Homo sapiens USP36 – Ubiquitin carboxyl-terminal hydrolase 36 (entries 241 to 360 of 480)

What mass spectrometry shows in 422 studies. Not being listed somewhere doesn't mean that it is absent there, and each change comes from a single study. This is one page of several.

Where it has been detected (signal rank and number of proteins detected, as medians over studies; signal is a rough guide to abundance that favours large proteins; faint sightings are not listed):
  SK-MEL-2 cells; no. 4500 of 6600 (1 study)
  valve interstitial cells; no. 4900 of 7600 (1 study)
  H1299 cells; no. 4900 of 7500 (2 studies, 4900 to 5000)
  induced neurons; no. 5300 of 7800 (2 studies, 3800 to 6800)
  gastric cancer cell lines; no. 5200 of 7500 (1 study)
  leukemic stem/progenitor cells; no. 5300 of 7800 (1 study)
  mobilized peripheral blood CD34+ cells; no. 5500 of 8300 (1 study)

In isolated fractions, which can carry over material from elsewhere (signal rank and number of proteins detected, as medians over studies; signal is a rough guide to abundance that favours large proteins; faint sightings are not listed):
  Huh7 cells, nucleus; no. 270 of 4200 (1 study)
  HCT116 cells, nucleoli; no. 130 of 970 (1 study)
  H1299 cells, nuclear inclusions; no. 280 of 3300 (1 study)
  RPE1 cells, chromatin; no. 460 of 4600 (1 study)
  foreskin fibroblasts, nucleus; no. 460 of 4500 (1 study)
  U2OS cells, nucleus; no. 600 of 3100 (1 study)
  foreskin fibroblasts, cytoplasm; no. 850 of 5900 (1 study)
  ARH-77 cells, cell surface; no. 640 of 2500 (1 study)
  U2OS cells, chromatin; no. 990 of 4400 (2 studies, 810 to 1200)

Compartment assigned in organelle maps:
  nucleus; NCI-H1568 cells, NCI-H1975 cells, NCI-H2009 cells, NCI-H727 cells, Flp-In 293 cells, U2OS cells
  nucleus, including nucleolus; HCC827 cells, MCF7 cells, NCI-H322 cells, U251 cells

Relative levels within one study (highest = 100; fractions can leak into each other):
  SK-BR-3 cells 100, HCC1954 cells 59, LCC2 cells 59, MCF7 cells 55, down to HCC70 cells 38
  HCC2157 cells 100, HCC1599 cells 99, MDA-MB-468 cells 67, MDA-MB-231 cells 64, down to MDA-MB-453 cells 52
  induced pluripotent stem cells 100, embryoid bodies 82, foreskin fibroblasts 54
  Kasumi-1 cells 100, SIG-M5 cells 98, RS4;11 cells 82, ME-1 cells 81, down to MOLM-13 cells 18
  G-361 cells 100, SK-MEL-3 cells 69, SK-MEL-1 cells 49, A375 cells 38, down to RPMI-7951 cells 29
  ALL-PO cells 100, NALL-1 cells 62, A3 cells 59, NALM-6 cells 59, down to KARPAS-45 cells 30
  SU.86.86 cells 100, KYSE-270 cells 94, COR-L24 cells 9, TT cells 1
  induced pluripotent stem cells 100, iPSC-derived endothelial cells 17, HUVEC 17
  HCT116 cells 100, U2OS cells 75, HEK293T cells 67, RPE1 cells 42
  HepG2 cells 100, HLE cells 97, HuH-1 cells 88, Huh7 cells 66, down to SNU-387 cells 30
  SW1990 cells 100, MIA PaCa-2 cells 52, PANC-1 cells 34, HPAC cells 30, down to Panc 10.05 cells 12
  HepG2 cells 100, HLE cells 97, HuH-1 cells 89, Huh7 cells 66, down to SNU-387 cells 29

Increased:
  CR-1-31-B (10 nM, 36 h) vs DMSO [BRAF-inhibitor-resistant human A375R melanoma cells selected with PLX4032]: 1.5× (n=4)
  EBV infection (2 days) vs uninfected [primary B cells isolated from human peripheral blood and cultured]: 2.1× (n=3)
  EBV infection (4 days) vs uninfected [primary B cells isolated from human peripheral blood and cultured]: 2.3× (n=3)
  EBV infection (7 days) vs uninfected [primary B cells isolated from human peripheral blood and cultured]: 1.9× (n=3)
  EBV infection (14 days) vs uninfected [primary B cells isolated from human peripheral blood and cultured]: 1.5× (n=3)
  EBV infection (28 days) vs uninfected [primary B cells isolated from human peripheral blood and cultured]: 1.5× (n=3)
  invasive carcinoma vs FOXJ1-negative epithelium [laser-microdissected epithelial cells from human fallopian tube lesions and high-grade serous carcinoma]: 1.6× (n=6)
  hypoxia (1% O2, 1 week) vs normoxia (21% O2) [human HEK293 wild-type cells]: 1.6× (n=3)
  narciclasine (24 h) vs DMSO [human HMC3 microglial cells]: 1.7× (n=3)
  50 µM mitragynine (24 h) vs DMSO vehicle [human HT-29 colorectal adenocarcinoma cells]: 2.1× (n=5)
  iPSC 201B7 vs parental dermal fibroblasts [human induced pluripotent stem cells 201B7 vs human dermal fibroblasts HDF1388 in culture]: 4.1× (n=3)
  stimulation (anti-CD3/CD28, IL-12, IL-18, 18 h) vs IL-2 only [IL-2 expanded human MAIT cells isolated from blood and cultured]: 1.7× (n=4)
  12 h after enzymatic dissociation vs undissociated monolayer [human induced pluripotent stem cell-derived retinal pigment epithelium monolayers]: 1.6× (n=3)

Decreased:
  PeS-9 (4 µM, 48 h) vs DMSO vehicle [human 22Rv1 prostate cancer cells]: 2.1× (n=3)
  gefitinib (48 h) vs untreated, both with control siRNA [human A431 epidermoid carcinoma cells]: 1.3× (n=3)
  osteogenic induction for 14 days vs growth medium (day 0), mock control cells [human ASC/TERT1 adipose-derived mesenchymal stem cells carrying an empty vector]: 1.7× (n=3)
  osteogenic induction for 14 days vs growth medium (day 0), control shRNA cells [human ASC/TERT1 adipose-derived mesenchymal stem cells carrying a control shRNA vector]: 1.6× (n=3)
  cortical organoids (IDMA medium) vs undifferentiated iPSCs [10-week cortical organoids differentiated from human induced pluripotent stem cells vs human induced pluripotent stem cells (UCLiOO017-A-1 line)]: quantified only in iPSC (n=3)
  menadione vs untreated [human DU145 prostate cancer cells]: 1.7× (n=4)
  embryoid body differentiation vs undifferentiated stem cells [embryoid bodies differentiated from human HS980 embryonic stem cells vs human HS980 embryonic stem cells]: 1.6× (n=3)
  doxycycline-induced EWSR1-FLI1 knockdown vs untreated [human EW-7 Ewing sarcoma cells with doxycycline-inducible EWSR1-FLI1 shRNA]: 2.7× (n=3)
  gefitinib-resistant HCC827/GR vs parental HCC827 [human HCC827 lung adenocarcinoma cells]: 1.6× (n=3)
  ATP5F1B knockout vs wild type [human HEK293 cells]: 1.5× (n=3)
  chronic heat stress 39 °C for 4 days vs 37 °C, Hsp90α knockout [human HEK293T cells]: 2× (n=3)
  chronic heat stress 39 °C for 4 days vs 37 °C, Hsp90β knockout [human HEK293T cells]: 1.9× (n=3)
  day 11 vs day 7 of culture [human hematopoietic stem cells cultured ex vivo]: quantified only in Day 7 (n=4)
  Inflachromene (5 days) vs untreated [proliferative early-passage human IMR90 lung fibroblasts]: 1.5× (n=3)
  DMAG-17 (3 days) vs untreated [proliferative early-passage human IMR90 lung fibroblasts]: 2.2× (n=3)
  serum starvation (0.01% FBS, 1 day) vs complete medium [proliferative early-passage human IMR90 lung fibroblasts]: 1.5× (n=3)
  induced hepatocytes vs iPSCs, both control [induced hepatocytes differentiated from human iPSCs in culture vs human induced pluripotent stem cells]: 2.6× (n=5)
  Ngn2-induced neurons (18 days) vs hiPSCs [human hiPSC-derived Ngn2-induced neurons vs human hiPSCs]: 4.7× (n=2)
  day 1 vs day 0 of neuronal differentiation [H9 human embryonic stem cells differentiating into induced neurons by NGN2 induction]: 2.2× (n=2)
  day 2 vs day 0 of neuronal differentiation [H9 human embryonic stem cells differentiating into induced neurons by NGN2 induction]: 3.3× (n=2)
  day 4 vs day 0 of neuronal differentiation [H9 human embryonic stem cells differentiating into induced neurons by NGN2 induction]: 3.1× (n=2)
  day 6 vs day 0 of neuronal differentiation [H9 human embryonic stem cells differentiating into induced neurons by NGN2 induction]: 3.9× (n=2); this study has 3 more such comparisons
  day 7 of neuronal induction vs undifferentiated iPSCs [human iPSC-derived cells carrying doxycycline-inducible NGN2, cultured feeder-free]: quantified only in iPSC (n=3)
  iPSC-derived endothelial cells (day 21) vs undifferentiated iPSCs [human iPSC-derived endothelial cells vs human induced pluripotent stem cells]: 5.5× (n=3)
  day 17 of differentiation vs day 0 [human induced pluripotent stem cells differentiated into keratinocytes in culture]: 3.3× (n=5)
  day 3 of neuronal differentiation vs undifferentiated iPSCs [human KOLF2.1J iPSCs differentiated into neurons in culture]: 2.9× (n=5)
  day 7 of neuronal differentiation vs undifferentiated iPSCs [human KOLF2.1J iPSCs differentiated into neurons in culture]: 7.5× (n=5)
  day 10 of neuronal differentiation vs undifferentiated iPSCs [human KOLF2.1J iPSCs differentiated into neurons in culture]: quantified only in day 0 (n=5)
  day 14 of neuronal differentiation vs undifferentiated iPSCs [human KOLF2.1J iPSCs differentiated into neurons in culture]: quantified only in day 0 (n=5)
  day 21 of neuronal differentiation vs undifferentiated iPSCs [human KOLF2.1J iPSCs differentiated into neurons in culture]: quantified only in day 0 (n=5)
  day 17 of differentiation vs day 0 iPSCs [human Ff-I01 iPSCs differentiated into hepatocyte-like cells in 2D culture]: 1.8× (n=2)
  day 21 of differentiation vs day 0 iPSCs [human Ff-I01 iPSCs differentiated into hepatocyte-like cells in 2D culture]: 2.1× (n=3)
  chronic BRAF-inhibitor resistant vs parental, both DMSO-treated [human K029A melanoma cells]: 1.5× (n=3)
  10 nM R1881 vs ethanol vehicle [human LNCaP cells grown in charcoal-stripped serum medium]: 1.6× (n=3)
  STARD7 shRNA knockdown vs control shRNA [human MCF7 breast cancer cells]: 2.7× (n=3)
  long-term estrogen-deprived (LTED) vs parental, both serum-starved and unstimulated [human MCF7 breast cancer cells]: 1.9× (n=3)
  long-term estrogen-deprived (LTED) cells in their own estrogen-free medium vs parental cells in normal medium [human MCF7 breast cancer cells]: 2.1× (n=3)
  long-term estrogen deprivation vs parental regular medium [human MCF7 breast cancer cells]: 1.8× (n=3)
  palbociclib (7 days) vs DMSO, in serum-containing medium [human MDA-MB-231 breast cancer cells]: 2.7× (n=2)
  palbociclib (7 days) vs DMSO, serum-free medium for the last 24 h [human MDA-MB-231 breast cancer cells]: 2.1× (n=3)
  RMC-7977 (168 h) vs DMSO [human PANC-1 pancreatic cancer cells]: 1.9× (n=3)
  5 uM brequinar (24 h) vs DMSO [human PaTu-8902 pancreatic cancer cells]: 1.5× (n=3)
  500 nM brequinar (7 days) vs DMSO [human PaTu-8902 pancreatic cancer cells]: 1.4× (n=3)
  5 uM brequinar (7 days) vs DMSO [human PaTu-8902 pancreatic cancer cells]: 1.9× (n=3)
  5 uM brequinar (24 h) vs DMSO [human PaTu-8988T pancreatic cancer cells]: 1.9× (n=3)
  day 3 vs day 0 of neuronal induction, 2D culture [human ReNcell neural stem cells differentiated into neurons]: 1.9× (n=2)
  day 8 vs day 0 of neuronal induction, 2D culture [human ReNcell neural stem cells differentiated into neurons]: 2.2× (n=2)
  day 18 vs day 0 of neuronal induction, 2D culture [human ReNcell neural stem cells differentiated into neurons]: 1.9× (n=2)
  day 8 vs day 0 of neuronal induction, 3D culture [human ReNcell neural stem cells differentiated into neurons]: 1.5× (n=2)
  CTCF degradation by IAA (48 h) vs untreated [human SEM B-cell acute lymphoblastic leukemia cells carrying an auxin-inducible degron on CTCF]: 1.4× (n=3)
  MZ1-resistant vs parental [human SUM159 breast cancer cells]: 1.8× (n=4)
  2% DMSO vs N2B27 medium without DMSO [human naive pluripotent stem cells differentiated in 2D culture toward trophectoderm]: 1.5×
  prostratin vs untreated [human U937 promonocytic cells]: 1.3× (n=3)
  DON vs untreated [human U937 promonocytic cells]: 1.5× (n=3)
  DON plus prostratin vs untreated [human U937 promonocytic cells]: 1.9× (n=3)
  1 nM R1881 for 28 h vs DMSO [human VCaP prostate cancer cells after 2 days in hormone-deprived medium]: 1.6× (n=3)
  aging vs control [human WI-38 fibroblast cells]: 1.8×

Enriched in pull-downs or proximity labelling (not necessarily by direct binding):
  BRD9-TurboID vs mCherry-TurboID control [streptavidin pull-downs of biotinylated proteins from human A549 cells expressing BRD9-TurboID vs streptavidin pull-downs of biotinylated proteins from human A549 cells expressing mCherry-TurboID]: 6.8× (n=3)
  HA-Ub-PA probe pull-down vs no-probe control [anti-HA pull-downs of lysate from human BT549 breast cancer cells]: quantified only in HA-Ub-PA probe (n=2)
  HA-Ub-VME probe pull-down vs no-probe control [anti-HA pull-downs of lysate from human BT549 breast cancer cells]: quantified only in HA-Ub-VME probe (n=2)
  BirA*-ARGLU1 pull-down vs BirA* alone, both vehicle-treated [BioID streptavidin pull-downs of BirA*-ARGLU1 from human Flp-In T-REx 293 cells vs streptavidin pull-downs of BirA* control from human Flp-In T-REx 293 cells]: 14× (n=2)
  UXT BioID vs EGFP BioID, starvation [streptavidin pull-downs of BioID-labelled proteins from human Flp-In T-REx 293 cells]: quantified only in UXT starved (n=3)
  BirA*-ALKBH5 pull-down vs BirA* alone [streptavidin BioID pull-downs from human HEK293 T-REx Flp-In cells]: 2.2× (n=3)
  ADAR1 p110 wild-type bait vs GFP control bait, no interferon [tagged-bait pull-downs from human Flp-In T-REx 293 cells]: quantified only in p110 WT untreated (n=3)
  ADAR1 p150 wild-type bait vs GFP control bait, no interferon [tagged-bait pull-downs from human Flp-In T-REx 293 cells]: quantified only in p150 WT untreated (n=2)
  ADAR1 p110 wild-type bait vs GFP control bait, interferon treated [tagged-bait pull-downs from human Flp-In T-REx 293 cells]: quantified only in p110 WT IFN (n=3)
  ADAR1 p150 wild-type bait vs GFP control bait, interferon treated [tagged-bait pull-downs from human Flp-In T-REx 293 cells]: quantified only in p150 WT IFN (n=3)
  BirA-ADAR1 p110 vs BirA-GFP, both poly(I:C) treated [BioID proximity-labeling pull-downs from human Flp-In T-REx 293 cells]: quantified only in p110 poly(I:C) (n=3)
  anti-IGF2BP3 pull-down vs control IgG, tunicamycin [anti-IGF2BP3 or control IgG immunoprecipitates from human HCT116 cells]: quantified only in IGF2BP3 tunicamycin (n=3)
  anti-IGF2BP3 pull-down with RNase wash vs control IgG, DMSO vehicle [anti-IGF2BP3 or control IgG immunoprecipitates from human HCT116 cells]: quantified only in IGF2BP3 DMSO RNase (n=3)
  RPN11-biotin pull-down vs untagged wild-type control, not crosslinked [streptavidin pull-downs from human HCT116 cells]: quantified only in RPN11 bait (n=2)
  G73,74A FUBI-eS30-StHA pull-down vs HASt-GFP pull-down [StrepTactin pull-downs from human HEK293 Flp-In T-REx cells]: quantified only in G73,74A mutant (n=3)
  full-length RNPS1-TurboID vs NLS-TurboID control [streptavidin pull-downs of biotinylated proteins from human HEK293 Flp-In T-REx cells expressing FLAG-TurboID constructs]: quantified only in RNPS1 full-length (n=4)
  EHMT2-BirA*Flag pull-down vs BirA*Flag alone [streptavidin pull-downs from human HEK293 cells]: 4× (n=3)
  AMP-Rlig1 pull-down vs bead control, unstressed cells [pull-downs with recombinant AMP-Rlig1 from lysates of human HEK293 Rlig1-knockout cells vs pull-downs with beads alone from lysates of human HEK293 Rlig1-knockout cells]: quantified only in AMP-Rlig1 (n=3)
  K57A-Rlig1 pull-down vs bead control, unstressed cells [pull-downs with recombinant K57A-Rlig1 from lysates of human HEK293 Rlig1-knockout cells vs pull-downs with beads alone from lysates of human HEK293 Rlig1-knockout cells]: quantified only in K57A-Rlig1 (n=3)
  BmTyr with Cu labeling vs untransfected [human HEK293T cells, nucleus proximity-labeling samples]: quantified only in BmTyr Cu (n=3)